# Smad4 Mothers against decapentaplegic homolog 4 in Mus musculus

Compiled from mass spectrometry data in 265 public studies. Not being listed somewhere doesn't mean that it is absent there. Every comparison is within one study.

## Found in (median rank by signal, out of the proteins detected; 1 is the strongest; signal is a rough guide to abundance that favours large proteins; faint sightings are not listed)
- spinal cord stem cell cultures — no. 1300 of 4900 (1 study)
- retinal progenitor cells — no. 1400 of 4700 (1 study)
- spinal cord neural stem cells — no. 1500 of 5400 (1 study)
- MIN6 cells — no. 1900 of 8300 (1 study)
- NSC-34 cells — no. 1700 of 6300 (1 study)
- neocortex — no. 1600 of 5100 (1 study)
- cortical astrocytes — no. 1800 of 6500 (1 study)
- intestinal crypts — no. 1400 of 4100 (1 study)
- embryo — no. 1800 of 5700 (1 study)
- bone marrow inflammatory monocytes — no. 1900 of 6700 (1 study)
- embryonic cerebral cortex — no. 1900 of 6200 (2 studies)
- blood myeloid cells — no. 1900 of 6000 (1 study)
- somites — no. 2200 of 7500 (1 study)
- neural stem cells — no. 2000 of 6200 (2 studies, 1900 to 2100)
- head — no. 2000 of 5800 (1 study)
- B16-F10 cells — no. 2300 of 7400 (1 study)
- posterior presomitic mesoderm — no. 2300 of 7400 (1 study)
- CLU177 cells — no. 1800 of 4100 (1 study)
- mIMCD3 cells — no. 2100 of 5400 (1 study)
- N9 microglia — no. 2200 of 6300 (1 study)
- skin fibroblasts — no. 2100 of 5400 (1 study)
- anterior presomitic mesoderm — no. 2500 of 7500 (1 study)
- lung fibroblasts — no. 2400 of 7100 (1 study)
- small intestine — no. 2400 of 6900 (1 study)
- ML-1 cells — no. 2500 of 7000 (1 study)
- distal colon — no. 2300 of 6000 (1 study)
- colon (Mus musculus with Citrobacter rodentium) — no. 2100 of 4700 (1 study)
- fibroblasts — no. 2400 of 6400 (2 studies, 2300 to 2400)
- intestine — no. 2400 of 6000 (4 studies, 1200 to 3700)
- tenocytes — no. 2500 of 6200 (1 study)
- embryo head — no. 2700 of 7400 (1 study)
- pancreatic cancer cells — no. 2700 of 7100 (1 study)
- MH22a cells — no. 2600 of 6300 (1 study)
- pancreatic cancer organoids — no. 2400 of 5100 (1 study)
- B16 cells — no. 2500 of 5600 (1 study)
- pluripotent stem cells — no. 2800 of 7000 (1 study)
- striatum — no. 3000 of 7800 (3 studies, 2800 to 4500)
- cortical neurons — no. 2700 of 6000 (5 studies, 2100 to 4000)
- ovary — no. 2900 of 6900 (2 studies, 2500 to 3300)
- ileum — no. 2700 of 6100 (1 study)
- embryonic fibroblasts — no. 2900 of 6700 (11 studies, middle half 2600 to 3600)
- LLC cells — no. 2600 of 5500 (1 study)
- hippocampus — no. 2900 of 6700 (12 studies, middle half 2500 to 3700)
- colon — no. 3200 of 8200 (4 studies, 2400 to 4000)
- cerebellum — no. 3000 of 6600 (5 studies, 2200 to 3700)
- sciatic nerve — no. 2600 of 5200 (4 studies, 2000 to 4500)
- glomeruli — no. 3600 of 9700 (1 study)
- γδT17 cells — no. 2900 of 6100 (1 study)
- E0771 cells — no. 2900 of 6000 (1 study)
- colon epithelial cells — no. 3100 of 6800 (3 studies, 3000 to 4000)
- kidney glomerulus — no. 3500 of 8800 (1 study)
- MEF cells — no. 2700 of 5100 (1 study)
- proximal colon — no. 2900 of 5900 (1 study)
- small cell lung cancer cells — no. 2800 of 5700 (1 study)
- lung adenocarcinoma cells — no. 2800 of 5500 (1 study)
- cecum — no. 2400 of 4200 (1 study)
- MutuDC cells — no. 3000 of 6400 (1 study)
- lung — no. 3100 of 6600 (9 studies, middle half 2800 to 3900)
- AML12 cells — no. 2400 of 4100 (3 studies, 2000 to 3300)
- IMG microglial cells — no. 3400 of 7700 (2 studies, 2800 to 3900)
- retina — no. 3300 of 7300 (1 study)
- hepatoma cells — no. 3600 of 8600 (1 study)
- Ba/F3 cells — no. 2700 of 4900 (1 study)
- gastruloids — no. 2800 of 5000 (1 study)
- cortical neurons (Mus musculus with West Nile virus) — no. 2800 of 4800 (1 study)
- thoracic aorta — no. 3500 of 7900 (1 study)
- prefrontal cortex — no. 3200 of 6300 (2 studies)
- lymph node T cells — no. 3400 of 7000 (1 study)
- testis — no. 3800 of 8900 (2 studies, 3700 to 3900)
- liver endothelial cells — no. 2600 of 4100 (1 study)
- naive CD4+ T cells — no. 2700 of 4500 (1 study)
- thalamus — no. 3800 of 8800 (1 study)
- quadriceps muscle — no. 2800 of 4700 (2 studies)
- NIH-3T3 cells — no. 3200 of 6200 (4 studies, 2300 to 3900)
- calvarial osteoblasts — no. 2800 of 4800 (1 study)
- Paneth cells — no. 2800 of 4600 (1 study)
- Hepa 1-6 cells — no. 3200 of 6100 (2 studies, 2000 to 4500)
- thymus — no. 3700 of 8000 (1 study)
- heart — no. 3200 of 6000 (5 studies, 2400 to 4300)
- activated CD4+ T cells — no. 2800 of 4400 (1 study)
- Paneth cells (Mus musculus with Salmonella enterica) — no. 2800 of 4600 (1 study)
- spinal cord macrophages — no. 3800 of 8400 (1 study)
- neuroblastoma tumor — no. 3800 of 8200 (2 studies, 3000 to 4600)
- hypothalamus — no. 3300 of 6300 (3 studies, 3100 to 3900)
- CD4+ T cells — no. 3500 of 7100 (7 studies, 2600 to 4700)
- pancreatic epithelial cells — no. 3100 of 5400 (1 study)
- iKras PDAC cells — no. 3000 of 5100 (1 study)
- embryonic stem cells — no. 3000 of 5100 (18 studies, middle half 2700 to 3300)
- CGR8 cells — no. 3300 of 6000 (1 study)
- blood progenitor cells — no. 3900 of 8300 (1 study)
- brain endothelial cells — no. 3000 of 4900 (2 studies, 2800 to 3300)
- T cells — no. 3500 of 6800 (2 studies, 3000 to 4100)
- brown adipose tissue — no. 3000 of 4700 (3 studies, 2400 to 4900)
- gastric epithelial cells — no. 2900 of 4400 (1 study)
- cerebral cortex — no. 3700 of 7000 (5 studies, 2900 to 4700)
- glomerulus — no. 3500 of 6300 (1 study)
- bEnd.3 cells — no. 3300 of 5600 (1 study)
- natural killer cells — no. 3100 of 4600 (1 study)
- pancreatic islets — no. 4100 of 8400 (3 studies, 1100 to 4200)
- activated splenocytes — no. 3200 of 5000 (1 study)
- hippocampal neurons — no. 3900 of 7300 (2 studies, 3400 to 4300)
- bone marrow monocytes — no. 2900 of 4200 (1 study)
- CD8+ T cells — no. 3800 of 7100 (7 studies, 3600 to 4900)
- intestinal epithelial cells — no. 3900 of 7300 (1 study)
- liver sinusoidal endothelial cells — no. 3700 of 6500 (1 study)
- stomach — no. 4100 of 8000 (2 studies, 3200 to 5000)
- activated B cells — no. 4100 of 7800 (2 studies, 3800 to 4400)
- podocytes — no. 4000 of 7400 (1 study)
- skeletal muscle — no. 4100 of 7500 (2 studies, 3900 to 4200)
- immortalized bone marrow-derived macrophages — no. 3400 of 5100 (1 study)
- epididymal white adipose tissue — no. 3900 of 6700 (2 studies, 3400 to 4300)
- C2C12 cells — no. 4000 of 7200 (1 study)
- kidney — no. 3900 of 6700 (10 studies, middle half 3600 to 4300)
- brain — no. 3800 of 6600 (15 studies, middle half 3600 to 4200)
- pericytes — no. 3400 of 5000 (1 study)
- spermatocytes — no. 4000 of 7000 (1 study)
- lung tumor — no. 3500 of 5500 (1 study)
- microglia — no. 4000 of 7000 (5 studies, 2600 to 4700)
- BV-2 cells — no. 4300 of 8100 (1 study)
- heart left ventricle — no. 3400 of 5100 (2 studies, 3300 to 3500)
- hematopoietic progenitor cells — no. 3900 of 6600 (1 study)
- liver — no. 4100 of 7400 (12 studies, middle half 3400 to 4400)
- muscle stem cells — no. 3700 of 5900 (2 studies, 2600 to 4800)
- AML cells — no. 3600 of 5600 (1 study)
- astrocytes — no. 4000 of 6800 (2 studies, 3900 to 4100)
- colon epithelium (Mus musculus with Citrobacter rodentium) — no. 3900 of 6300 (1 study)
- primary neurons — no. 4700 of 9200 (1 study)
- cardiac outflow tract — no. 3900 of 6200 (1 study)
- subcutaneous adipose tissue — no. 4600 of 8700 (1 study)
- cytotoxic T cells — no. 4100 of 6800 (3 studies, 4100 to 4200)
- dorsal root ganglion — no. 4700 of 8800 (2 studies, 4300 to 5000)
- diaphragm — no. 3900 of 6100 (1 study)
- preosteoclasts — no. 3700 of 5600 (1 study)
- visceral adipose tissue — no. 4700 of 8700 (1 study)
- peritoneal macrophages — no. 4200 of 6800 (1 study)
- spermatogonia — no. 4300 of 7300 (1 study)
- B cells — no. 4400 of 7000 (2 studies, 3800 to 4900)
- bone marrow-derived macrophages — no. 4300 of 6500 (3 studies, 3900 to 4400)
- gonadal white adipocytes — no. 4600 of 7600 (1 study)
- adipose tissue — no. 4300 of 6500 (1 study)
- cortex — no. 4500 of 6700 (1 study)
- forebrain — no. 4900 of 7600 (1 study)
- Th2 cells — no. 4800 of 7200 (1 study)
- spleen — no. 5200 of 8300 (5 studies, 3900 to 6000)
- pancreas — no. 5100 of 7900 (1 study)

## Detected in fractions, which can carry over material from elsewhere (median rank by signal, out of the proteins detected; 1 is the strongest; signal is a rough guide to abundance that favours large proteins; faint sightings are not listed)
- embryonic stem cells, nuclear extract — no. 1000 of 3800 (1 study)
- embryonic stem cells, nucleus — no. 1200 of 4900 (2 studies, 820 to 1600)

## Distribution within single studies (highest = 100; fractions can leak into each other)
- microglia 100, BV-2 cells 50, cultured microglia 14

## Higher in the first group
- voluntary wheel running vs sedentary, female mice at ZT16 [biceps femoris muscle of young mice]: 2.6x (n=3)
- wild-type C. rodentium-attached cells (6 dpi) vs uninfected [EpCAM+ colonic epithelial cells sorted from distal colon of C57BL/6 mice]: 1.4x (n=3)
- day 3 vs day 0 of reprogramming, CYLD-deficient [mouse embryonic fibroblasts and early iPSC colonies during reprogramming with Yamanaka factors]: 1.8x (n=3)
- serum/LIF steady state vs 2iL ground state [mouse E14Tg2a embryonic stem cells]: 1.7x (n=3)
- 2iL to serum/LIF for 1 day vs 2iL [mouse E14Tg2a embryonic stem cells]: 1.5x (n=3)
- 96 h vs 0 h [mouse embryonic stem cell-derived gastruloids]: 1.6x (n=3)
- 120 h vs 0 h [mouse embryonic stem cell-derived gastruloids]: 1.7x (n=3)
- LPS (6 h) vs untreated [immortalized mouse macrophages (wild type)]: 1.8x (n=3)
- high-fat diet-induced obesity vs chow-fed control [inguinal white adipose tissue of adult male C57BL/6J mice]: 1.5x (n=5)
- wild-type Citrobacter rodentium infection vs uninfected [intestinal epithelial cells isolated from the colon of mice]: 1.6x (n=2)
- ethanol vs untreated, in wild-type cells [mouse kidney medullary (KM) cells]: 2.2x (n=3)
- ethanol vs untreated, in Bbs4 knockout cells [mouse kidney medullary (KM) cells]: 2.2x (n=3)

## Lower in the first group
- activated vs naive [primary B cells from mouse lymph nodes]: 5.3x (n=3)
- anti-CD40 (40 h) vs naive [B cells purified from lymph nodes of adult C57BL/6 mice]: 1.8x (n=3)
- midostaurin (100 nM, 24 h) vs untreated [subcellular fractions of mouse Ba/F3 cells expressing FLT3-ITD in the juxtamembrane domain]: 1.9x (n=3)
- CYLD-deficient vs wild-type, day 3 of reprogramming [mouse embryonic fibroblasts and early iPSC colonies during reprogramming with Yamanaka factors]: 1.5x (n=3)
- CYLD-deficient vs wild-type, day 4 of reprogramming [mouse embryonic fibroblasts and early iPSC colonies during reprogramming with Yamanaka factors]: 1.7x (n=3)
- 4 weeks vs 1 week of age [kidney of C57BL/6J mice]: 2x (n=10)
- osmotic stress (sucrose 450 mosm/L, 24 h) vs control medium, both Bpgm knockdown [mouse embryonic fibroblast (MEF) cells]: 1.8x (n=5)
- P0 vs E17 [neocortex lysate of CD-1 mice]: 1.5x (n=3)
- postnatal day 15 vs day 10 [oocytes isolated from mouse ovaries]: 2.5x (n=6)

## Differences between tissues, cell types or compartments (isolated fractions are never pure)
- lung vs liver, ZT7 [Mus musculus nuclear extract]: 1.6x higher (n=3)

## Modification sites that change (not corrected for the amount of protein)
- Y117 phosphotyrosine (P97471): Fgfr2 lacking exon 18 vs full-length Fgfr2 [mouse NMuMG mammary epithelial cells stably expressing the indicated construct]: 1.9x higher (n=3)